== Ggct (Gamma-glutamylcyclotransferase), Mus musculus ==

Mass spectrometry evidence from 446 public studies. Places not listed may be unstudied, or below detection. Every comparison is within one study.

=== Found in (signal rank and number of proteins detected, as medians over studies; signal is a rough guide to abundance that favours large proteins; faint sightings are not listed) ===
  late 2-cell embryo; #100 of 5200 (2 studies, 92 to 110)
  late 1-cell embryo; #100 of 5200 (2 studies, 94 to 110)
  morula; #93 of 2400 (4 studies, 51 to 140)
  germinal vesicle oocytes; #120 of 3800 (2 studies, 85 to 160)
  MII oocytes; #130 of 3800 (4 studies, 100 to 250)
  metaphase II oocytes; #91 of 1600 (1 study)
  full-grown oocytes; #140 of 3200 (2 studies, 43 to 230)
  8-cell embryo; #120 of 1900 (4 studies, 89 to 180)
  1-cell embryo; #140 of 2000 (2 studies, 78 to 200)
  4-cell embryo; #130 of 1700 (4 studies, 73 to 200)
  mini-oocytes; #260 of 6000 (1 study)
  2-cell embryo; #150 of 1800 (2 studies, 84 to 210)
  lens fiber cells; #180 of 2300 (1 study)
  ear dermis; #200 of 2000 (1 study)
  blastocyst; #320 of 4200 (5 studies, 200 to 1300)
  pancreatic cancer organoids; #460 of 5100 (1 study)
  oocytes; #300 of 2000 (9 studies, middle half 94 to 450)
  paw skin; #560 of 6900 (2 studies, 460 to 670)
  blood myeloid cells; #580 of 6000 (1 study)
  skin; #530 of 2600 (4 studies, 380 to 660)
  forepaw; #780 of 3500 (1 study)
  MIN6 cells; #1200 of 8300 (1 study)
  nucleus pulposus; #930 of 4300 (1 study)
  midbrain; #1000 of 5100 (1 study)
  kidney tubules; #1100 of 6100 (2 studies, 1000 to 1200)
  lens; #800 of 3100 (2 studies, 680 to 920)
  marginal zone B cells; #1100 of 4900 (1 study)
  splenic marginal zone B cells; #1100 of 4900 (1 study)
  back skin; #980 of 3600 (1 study)
  cultured hippocampal neurons; #1100 of 4400 (1 study)
  tear fluid; #640 of 1300 (2 studies, 590 to 700)
  sperm; #1200 of 4200 (3 studies, 1100 to 2500)
  NCU10K cells; #1100 of 3600 (1 study)
  astrocytes; #1600 of 6200 (1 study)
  splenic red pulp macrophages; #1700 of 6400 (1 study)
  tenocytes; #1600 of 6200 (1 study)
  natural killer cells; #1400 of 4600 (2 studies, 1400 to 1500)
  oocytes and preimplantation embryos; #1100 of 2600 (1 study)
  testis; #1600 of 5500 (8 studies, middle half 1400 to 1800)
  naive CD8+ T cells; #1500 of 4700 (2 studies, 1300 to 1800)
  heart left ventricle; #1600 of 5000 (3 studies, 1200 to 1900)
  peritoneal macrophages; #1900 of 6800 (1 study)
  sciatic nerve; #1700 of 5500 (6 studies, 1300 to 2200)
  cortex; #1500 of 4200 (3 studies, 1400 to 1900)
  kidney; #1700 of 5200 (24 studies, middle half 1400 to 2000)
  left atrium; #1700 of 5300 (2 studies, 1500 to 2000)
  urine; #1100 of 2000 (1 study)
  left ventricle; #1700 of 4800 (5 studies, 1300 to 2200)
  calvarial osteoblasts; #1700 of 4800 (1 study)
  embryo; #1800 of 5400 (2 studies, 110 to 3400)
  thalamus; #2300 of 8800 (1 study)
  B cells; #2000 of 6800 (2 studies, 1800 to 2300)
  peripheral nerve; #1400 of 2900 (1 study)
  soleus muscle; #1700 of 4800 (5 studies, 1400 to 2200)
  right atrium; #1900 of 5500 (2 studies, 1600 to 2200)
  muscle; #1500 of 3500 (2 studies)
  muscle-tendon junction; #1500 of 3400 (1 study)
  peritoneal exudate cells; #1800 of 4700 (1 study)
  heart; #1700 of 4200 (22 studies, middle half 1400 to 2000)
  gastrocnemius muscle; #1500 of 3400 (4 studies, 930 to 1800)
  skin fibroblasts; #1900 of 5400 (1 study)
  skeletal muscle; #1500 of 3200 (10 studies, middle half 1200 to 1800)
  quadriceps muscle; #1500 of 3100 (3 studies, 900 to 1900)
  peritoneal mast cells; #1800 of 4700 (1 study)
  podocytes; #2300 of 7400 (1 study)
  prefrontal cortex; #2000 of 5600 (4 studies, 1800 to 2600)
  right ventricle; #1900 of 4900 (3 studies, 1500 to 2300)
  rectus femoris muscle; #1400 of 2700 (1 study)
  spinal cord; #1600 of 3400 (4 studies, 750 to 2200)
  saliva; #1500 of 2700 (1 study)
  ventral tegmental area; #1600 of 3200 (1 study)
  corpus callosum; #2000 of 5100 (2 studies, 1700 to 2300)
  brain; #2200 of 5800 (31 studies, middle half 1700 to 2500)
  spleen; #2400 of 7000 (10 studies, middle half 1800 to 3700)
  hippocampus; #2000 of 4800 (33 studies, middle half 1700 to 2400)
  heart infarct border zone; #1600 of 2900 (1 study)
  ovary; #2400 of 6900 (2 studies, 1800 to 3000)
  E0771 cells; #2200 of 6000 (1 study)
  cerebral cortex; #2400 of 6600 (9 studies, middle half 1700 to 2800)
  cortical GFP-negative cells; #1700 of 3200 (1 study)
  activated B cells; #2600 of 7800 (2 studies, 2500 to 2700)
  striatum; #2200 of 5700 (7 studies, 1000 to 4200)
  spleen B cells; #2300 of 5900 (2 studies, 2000 to 2500)
  forebrain; #2600 of 7600 (1 study)
  stomach; #2600 of 7700 (3 studies, 2300 to 4500)
  naive CD4+ T cells; #1700 of 3100 (1 study)
  Paneth cells; #2100 of 4600 (1 study)
  brainstem; #2200 of 5000 (2 studies, 2100 to 2200)
  Paneth cells (Mus musculus with Salmonella enterica); #2100 of 4600 (1 study)
  cerebellum; #2400 of 5700 (8 studies, middle half 1700 to 3000)
  cerebrospinal fluid; #1600 of 2500 (2 studies, 1300 to 1900)
  gonadal adipose tissue; #2600 of 6400 (1 study)
  BMA3.1A7 cells; #2400 of 5500 (1 study)
  tibialis anterior muscle; #1700 of 2800 (1 study)
  CD8+ T cells; #2700 of 6800 (9 studies, middle half 1800 to 3500)
  jejunum; #2900 of 7600 (2 studies, 1200 to 4600)
  CD4+ T cells; #2700 of 6600 (8 studies, middle half 2300 to 3300)
  olfactory bulb; #2300 of 4800 (2 studies, 1700 to 2900)
  nucleus accumbens; #2500 of 5400 (1 study)
  reticulocytes; #1700 of 2700 (1 study)
  Th17 cells; #2600 of 6000 (1 study)
  B16-F10 cells; #2900 of 7400 (1 study)
  cortical neurons; #2800 of 6900 (3 studies, 2800 to 3000)
  forebrain excitatory neurons; #2300 of 4700 (1 study)
  T-cell blasts; #2200 of 4100 (1 study)
  hypothalamus; #2600 of 6000 (7 studies, 370 to 3300)
  pancreas; #2900 of 7400 (2 studies, 2600 to 3300)
  alveolar macrophages; #2200 of 4000 (1 study)
  Th2 cells; #2900 of 7200 (2 studies, 1800 to 4100)
  round spermatids; #2700 of 6100 (2 studies, 1800 to 3600)
  spleen T cells; #2000 of 3300 (1 study)
  activated splenocytes; #2500 of 5000 (1 study)
  visceral adipose tissue; #3300 of 8700 (1 study)
  subcutaneous adipose tissue; #2800 of 6200 (2 studies, 2000 to 3500)
  pericytes; #2500 of 5000 (1 study)
  subcutaneous white adipose tissue; #2800 of 6100 (3 studies, 2400 to 3600)
  liver; #2600 of 5300 (64 studies, middle half 2000 to 2900)
  dorsal root ganglion; #3200 of 7900 (3 studies, 1700 to 3400)
  cardiomyocytes; #2800 of 5800 (2 studies, 2100 to 3500)
  glomeruli; #3600 of 9700 (1 study)
  tendon; #2200 of 3600 (1 study)
  epididymal white adipose tissue; #2700 of 5500 (4 studies, 2300 to 3800)
  T cells; #2900 of 6100 (3 studies, 2000 to 3700)
  small intestine; #2900 of 6000 (2 studies, 2600 to 3100)
  LLC cells; #2700 of 5500 (1 study)
  spinal cord macrophages; #3400 of 8400 (1 study)
  C2C12 cells; #3200 of 7200 (1 study)
  frontal cortex; #2800 of 5400 (2 studies, 2600 to 3000)
  cultured microglia; #3200 of 7000 (1 study)
  diaphragm; #3000 of 6100 (1 study)
  pancreatic islets; #3300 of 7200 (4 studies, 2300 to 3700)
  Ba/F3 cells; #2900 of 5700 (1 study)
  retina; #3100 of 6100 (5 studies, 2200 to 3500)
  adipose tissue; #3200 of 6500 (1 study)
  immortalized bone marrow-derived macrophages; #3100 of 6300 (1 study)
  dentate gyrus granule cell layer; #2400 of 3700 (1 study)
  NIH-3T3 cells; #3300 of 6800 (1 study)
  embryonic stem cells; #3000 of 5500 (18 studies, middle half 2600 to 3400)
  cytotoxic T cells; #3300 of 6600 (5 studies, 2700 to 4200)
  B16 cells; #3100 of 5600 (1 study)
  spermatocytes; #3400 of 7000 (1 study)
  small intestine epithelium; #2900 of 4900 (1 study)
  thoracic aorta; #3700 of 7900 (1 study)
  bone marrow-derived macrophages; #3700 of 7800 (3 studies, 3600 to 4300)
  hippocampal neurons; #3600 of 7300 (2 studies, 2300 to 5000)
  Hepa 1-6 cells; #3800 of 7800 (1 study)
  spinal cord neural stem cells; #3200 of 5400 (1 study)
  CGR8 cells; #3400 of 6000 (1 study)
  BV-2 cells; #3500 of 6200 (3 studies, 2900 to 3700)
  pluripotent stem cells; #3700 of 7000 (1 study)
  colon; #4300 of 9400 (2 studies, 4000 to 4600)
  IMG microglial cells; #3900 of 7700 (2 studies, 3400 to 4400)
  spinal cord stem cell cultures; #3200 of 4900 (1 study)
  neural retina; #3600 of 6200 (2 studies, 2500 to 4700)
  lung fibroblasts; #3800 of 7100 (1 study)
  glomerulus; #2900 of 4200 (3 studies, 950 to 4200)
  brown adipose tissue; #3800 of 7000 (2 studies, 3400 to 4200)
  cancer-associated fibroblasts; #3400 of 5500 (1 study)
  microglia; #3900 of 7000 (5 studies, 2300 to 4400)
  thymus; #4100 of 7900 (2 studies, 4000 to 4300)
  muscle stem cells; #3900 of 6900 (1 study)
  ML-1 cells; #4000 of 7000 (1 study)
  primary neurons; #4600 of 9200 (1 study)
  MH22a cells; #3900 of 6300 (1 study)
  MEF cells; #3500 of 5100 (1 study)
  RAW264.7 cells; #3900 of 6200 (1 study)
  blood progenitor cells; #4500 of 8300 (1 study)
  primary myoblasts; #3900 of 6000 (1 study)
  lung; #4500 of 7900 (7 studies, 2500 to 5900)
  lymph node T cells; #4300 of 7000 (1 study)
  intestine; #4600 of 8000 (1 study)
  neuroblastoma tumor; #4700 of 8200 (2 studies, 3300 to 6000)
  gonadal white adipocytes; #4500 of 7600 (1 study)
  large intestine; #4500 of 7300 (1 study)
  kidney glomerulus; #4900 of 8800 (1 study)
  embryonic fibroblasts; #4400 of 6900 (9 studies, middle half 4300 to 4800)
  liver sinusoidal endothelial cells; #4300 of 6500 (1 study)
  hepatocytes; #4800 of 7700 (2 studies, 4700 to 4800)
  brain endothelial cells; #4700 of 7200 (1 study)
  posterior presomitic mesoderm; #4700 of 7400 (1 study)
  mammary xenograft tumor (Homo sapiens with Mus musculus); #5000 of 8100 (1 study)
  spermatogonia; #4700 of 7300 (1 study)
  somites; #5000 of 7500 (1 study)
  anterior presomitic mesoderm; #5100 of 7500 (1 study)
  colon epithelial cells; #5400 of 7700 (1 study)

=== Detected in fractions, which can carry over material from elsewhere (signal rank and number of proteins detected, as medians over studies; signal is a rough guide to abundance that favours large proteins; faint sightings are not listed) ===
  hippocampus, cytosol; #1200 of 7800 (1 study)
  heart left ventricle, soluble fraction; #1100 of 3800 (1 study)
  cerebral cortex, cytosol; #1600 of 8200 (1 study)
  brain microvessels, microvascular fragments; #1900 of 9100 (1 study)
  liver, cytoplasm; #2000 of 6600 (1 study)

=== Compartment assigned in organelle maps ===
  cytoplasm; liver

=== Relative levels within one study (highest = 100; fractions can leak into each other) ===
  4-cell embryo 100, 1-cell embryo 89, 2-cell embryo 82, morula 79, down to blastocyst 35
  kidney 100, brain 66, liver 33
  4-cell embryo 100, late 2-cell embryo 93, late 1-cell embryo 82, MII oocytes 79, down to blastocyst 28
  kidney 100, brain 53, liver 41
  heart 100, kidney 61, skeletal muscle 42, brain 36, down to lung 7
  paw skin 100, sciatic nerve 27, dorsal spinal cord 25, dorsal root ganglion 9
  fractions of neural stem cells: cytosol 100, whole 45, nucleus 42

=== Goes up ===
  4 weeks vs 1 week of age — brain of C57BL/6J mice — 1.8-fold (n=9)
  Emc3 knockout vs floxed control — brown adipose tissue of mice — 1.5-fold (n=3)
  Ant2 knockout vs wild type — CD8 T cells from spleen of mice — quantified only in Ant2 knockout (n=5)
  48 h of epiblast-like cell induction vs untreated — mouse embryonic stem cells (E14TG2a) differentiated towards epiblast-like cells — 1.9-fold (n=4)
  72 h of epiblast-like cell induction vs untreated — mouse embryonic stem cells (E14TG2a) differentiated towards epiblast-like cells — 1.7-fold (n=4)
  2iL to serum/LIF for 7 days vs 2iL — mouse E14Tg2a embryonic stem cells — 2.1-fold (n=3)
  Borcs7 knockout vs vector control — Hoxb8-derived mouse macrophages — 1.6-fold (n=8)
  LPS (24 h) vs untreated, in wild type cells — immortalized adult-derived mouse microglial (IMG) cells — 2-fold (n=3)
  LPS (24 h) vs untreated, in Kdm5b knockout cells — immortalized adult-derived mouse microglial (IMG) cells — 2-fold (n=3)
  Pam3CSK4 (100 ng/mL, 6 h) vs untreated — immortalized bone-marrow-derived macrophages from mice — 3.2-fold (n=3)
  extracellular Kdo2-lipid A (1 ng/mL, 24 h) vs untreated — immortalized bone-marrow-derived macrophages from mice — 3.5-fold (n=3)
  transfected Kdo2-lipid A (1 ng/mL, 24 h) vs untreated — immortalized bone-marrow-derived macrophages from mice — 2.4-fold (n=3)
  Pam3CSK4 priming then transfected Kdo2-lipid A vs untreated — immortalized bone-marrow-derived macrophages from mice — 3.8-fold (n=3)
  LPS (24 h) vs untreated — immortalized mouse macrophages (wild type) — 4.4-fold (n=3)
  4 weeks vs 1 week of age — kidney of C57BL/6J mice — 3.9-fold (n=10)
  postnatal day 1 vs embryonic day 15.5, wild type — whole lenses of postnatal day 1 C57BL/6J mice vs whole lenses of embryonic day 15.5 C57BL/6J mice — 2.5-fold (n=3)
  Apc/Smad4 intestinal cancer cachexia vs wild-type littermates, males — liver of C57BL/6N-background mice — 2.1-fold (n=2)
  4 weeks vs 1 week of age — liver of C57BL/6J mice — 2-fold (n=10)
  liver-specific Lonp1 knockout vs wild type — liver of mice — 2-fold (n=3)
  hepatocyte-specific Atg7 knockout vs control — cytoplasmic fraction of livers from 3-month-old C57BL/6 mice — 2.2-fold
  450 mOsm/l medium vs 350 mOsm/l control, both at 37 °C — quiescent primary lung fibroblasts from mice, grown to confluence in culture — 1.3-fold (n=2)
  Neisseria OMVs (50 µg/mL, 24 h) vs PBS — mouse macrophages in culture — 1.7-fold (n=3)
  IgE and IL-4 vs untreated — cultured primary mouse mast cells — 2.2-fold (n=4)
  IL-4 and IL-33 vs untreated — cultured primary mouse mast cells — 1.6-fold (n=4)
  IgE, IL-4 and IL-33 vs untreated — cultured primary mouse mast cells — 2.2-fold (n=4)
  Ndufs4 knockout vs non-targeting control — allograft tumors of mouse melanoma cells grown in C57BL/6 mice — 1.3-fold (n=4)
  postnatal day 5 vs day 2 — oocytes isolated from mouse ovaries — 6.5-fold (n=6)
  postnatal day 15 vs day 10 — oocytes isolated from mouse ovaries — 2-fold (n=6)
  4 weeks vs 1 week of age — spleen of C57BL/6J mice — 1.8-fold (n=10)

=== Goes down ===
  LPS + IL-4 stimulation vs naive — primary B cells from mouse lymph nodes, activated in culture — 2-fold (n=3)
  LPS and IL-4 (24 h) vs naive — CD19+ B cells sorted from lymph nodes of adult C57BL/6 mice — 1.7-fold (n=3)
  TLR9 ligand added vs none, in wild-type B cells stimulated with anti-IgM and anti-CD40 — splenic CD23+ B cells from mice, purified and stimulated in vitro — 1.4-fold (n=4)
  anti-CD40 + IL-4 (40 h) vs naive — B cells purified from lymph nodes of adult C57BL/6 mice — 2.3-fold (n=3)
  anti-IgM (40 h) vs naive — B cells purified from lymph nodes of adult C57BL/6 mice — 1.9-fold (n=3)
  anti-IgM + anti-CD40 (40 h) vs naive — B cells purified from lymph nodes of adult C57BL/6 mice — 2.3-fold (n=3)
  anti-IgM + anti-CD40 + IL-4 (40 h) vs naive — B cells purified from lymph nodes of adult C57BL/6 mice — 2.9-fold (n=3)
  anti-IgM + IL-4 (40 h) vs naive — B cells purified from lymph nodes of adult C57BL/6 mice — 2.6-fold (n=3)
  blastocyst vs full-grown oocyte — blastocysts from C57BL/6J female x PWK/PhJ male mice, cultured in vitro from 8-cell embryos vs full-grown oocytes of C57BL/6J female mice — 5.3-fold (n=2)
  mTOR inhibitor (5 days) vs normal E4.5 — single pre-implantation mouse embryos — 2.2-fold (n=4)
  CD3/CD28 activation for 24 h vs non-stimulated, empty vector — primary CD4+ T cells from mice transduced with an empty vector — 1.6-fold (n=4)
  CD3/CD28 activation for 48 h vs non-stimulated, empty vector — primary CD4+ T cells from mice transduced with an empty vector — 1.7-fold (n=4)
  CD3/CD28 stimulation for 48 h vs not stimulated, Foxk1 knockout — CD8+ T cells from wild-type mice — 2.1-fold (n=4)
  CYLD-deficient vs wild-type, day 3 of reprogramming — mouse embryonic fibroblasts and early iPSC colonies during reprogramming with Yamanaka factors — 3-fold (n=3)
  CYLD-deficient vs wild-type, day 4 of reprogramming — mouse embryonic fibroblasts and early iPSC colonies during reprogramming with Yamanaka factors — 5-fold (n=3)
  NOD vs B6 strain background — mouse embryonic stem cell lines cultured in 2i medium without feeders — 1.6-fold (n=9)
  120 h vs 0 h — mouse embryonic stem cell-derived gastruloids — 1.6-fold (n=3)
  cardiac-specific Cox10 knockout vs wild type — heart of young mice — 1.4-fold (n=5)
  Rbm20-R636Q homozygous (DCM) vs wild type, both given PBS — hearts of mice — 1.9-fold (n=4)
  liver-specific Uox knockout vs control — kidney of mice with hepatocyte-specific Uox deletion and control mice — 1.5-fold (n=6)
  K6W-Ub transgenic vs wild type, at postnatal day 1 — whole lenses of postnatal day 1 C57BL/6J mice — 2.7-fold (n=3)
  hepatocyte Tsc1 knockout vs wild type — livers of adult female mice after 24 h fasting — 1.5-fold (n=4)
  osmotic stress (sucrose 450 mosm/L, 24 h) vs control medium, both mock transfected — mouse embryonic fibroblast (MEF) cells — 1.6-fold (n=5)
  tirapazamine-resistant subline (kept in 5 µM tirapazamine) vs parental line — mouse MH22a hepatoma cells — 1.5-fold (n=3)
  4F mini-oocytes (day 21) vs in vivo fully grown oocytes — oocyte-like cells (mini-oocytes) induced in culture from mouse embryonic stem cells vs fully grown oocytes collected from ovaries of mice — 7.2-fold (n=3)
  8F mini-oocytes (day 21) vs in vivo fully grown oocytes — oocyte-like cells (mini-oocytes) induced in culture from mouse embryonic stem cells vs fully grown oocytes collected from ovaries of mice — 5.3-fold (n=3)
  high-fat diet, L-NAME and chronic hypoxia vs standard chow diet — right ventricle of adult mice — 1.5-fold (n=4)
  chronic hypoxia added to high-fat diet and L-NAME vs high-fat diet and L-NAME alone — right ventricle of adult mice — 1.6-fold (n=5)
  zygotene vs leptotene spermatocytes — sorted male germ cells from mouse testis — 3.9-fold (n=3)
  high-fat diet in low responders vs control diet — subcutaneous white adipose tissue of adult male C57BL/6 mice — 1.7-fold (n=5)
  proximal tubule megalin deletion vs Cre-negative control, before cardiac arrest and CPR — 24 h urine collections from adult LRP2(fl/fl);apoE-Cre mice — 2.4-fold (n=2)

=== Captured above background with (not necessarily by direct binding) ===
  Anxa1-Cre APEX2 pull-down vs Cre-negative control, Lrrk2 G2019S vehicle — streptavidin pull-downs of APEX2-biotinylated proteins from the striatum of adult mice with Anxa1-Cre-targeted dopamine axons — 8.9-fold (n=3)

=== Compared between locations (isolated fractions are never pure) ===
  MoVes vs small EVs — extracellular vesicles from mouse 4T1 breast cancer cells — 3.4-fold higher (n=3)
  isolated brain endothelial cells vs full brain tissue — Mus musculus — 9.2-fold lower (n=4)
  dorsal spinal cord vs dorsal root ganglia — Mus musculus — 2.7-fold higher (n=6)
  RFP-positive vs reporter-negative cells — FACS-sorted cells from mouse embryonic stem cell-derived gastruloids — 1.7-fold higher (n=3)
  kidney vs brain — Mus musculus — 1.9-fold higher (n=2)
  liver vs brain — Mus musculus — 2-fold lower (n=2)
  nucleus vs cytosol — mouse neural stem cells — 2.4-fold lower (n=4)
  pDC vs cDC2 — Mus musculus — 2.4-fold lower (n=4)
  thymus vs spleen — Mus musculus — 3.8-fold lower (n=3)